# Proteins captured by a retinal-like aldehyde dehydrogenase probe in human MDA-MB-468 breast cancer cells

MDA-MB-468 triple-negative breast cancer cells were treated in culture with STA-181 or with DMSO alone. STA-181 is a clickable activity-based probe modeled on retinal that covalently labels active aldehyde dehydrogenases. Labeled proteins were biotinylated by click chemistry, enriched on avidin beads and quantified by label-free mass spectrometry.

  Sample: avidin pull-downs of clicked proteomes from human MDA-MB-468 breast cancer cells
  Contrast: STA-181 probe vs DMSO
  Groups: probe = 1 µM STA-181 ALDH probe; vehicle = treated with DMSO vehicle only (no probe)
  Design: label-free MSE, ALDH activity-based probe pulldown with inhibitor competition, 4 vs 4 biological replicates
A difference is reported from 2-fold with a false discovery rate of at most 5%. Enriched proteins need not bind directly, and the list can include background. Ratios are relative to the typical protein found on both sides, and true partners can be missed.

Of 421 proteins compared, 21 were enriched.

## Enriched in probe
Retinaldehyde dehydrogenase 3 (ALDH1A3): 17x; Receptor expression-enhancing protein 5 (REEP5): 10x; Non-selective voltage-gated ion channel VDAC2 (VDAC2): 9.1x; Neutral cholesterol ester hydrolase 1 (NCEH1): 5.3x; Aldehyde dehydrogenase, mitochondrial (ALDH2): 4.6x; Aldehyde dehydrogenase family 3 member A2 (ALDH3A2): 4.5x; Derlin-1 (DERL1): 4.2x; Thioredoxin-related transmembrane protein 1 (TMX1): 3.2x; Mitochondrial carrier homolog 2 (MTCH2): 3.2x.
PRA1 family protein 2 (PRAF2): 3.1x; Non-selective voltage-gated ion channel VDAC3 (VDAC3): 2.7x; Chitobiosyldiphosphodolichol beta-mannosyltransferase (ALG1): 2.6x; Sarcoplasmic/endoplasmic reticulum calcium ATPase 2 (ATP2A2): 2.5x; Aldehyde dehydrogenase 1A1 (ALDH1A1): 2.5x; Asparagine synthetase [glutamine-hydrolyzing] (ASNS): 2.2x; Thiol S-methyltransferase TMT1A (TMT1A): 2x.

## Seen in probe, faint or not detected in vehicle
Cytochrome b5 type B (CYB5B): 4/4 replicates; Cytoskeleton-associated protein 4 (CKAP4): 4/4 replicates; Reticulon-4 (RTN4): 4/4 replicates; Threonylcarbamoyladenosine tRNA methylthiotransferase (CDKAL1): 4/4 replicates; Antigen peptide transporter 1 (TAP1): 4/4 replicates.

The retinaldehyde dehydrogenase ALDH1A3 shows the highest measured fold enrichment, and ALDH2, ALDH3A2 and ALDH1A1 are also enriched. Many other hits are membrane proteins of the endoplasmic reticulum and mitochondria, such as REEP5, VDAC2, VDAC3, DERL1, TMX1 and CKAP4. These probably reflect reactivity of the probe rather than aldehyde-processing activity.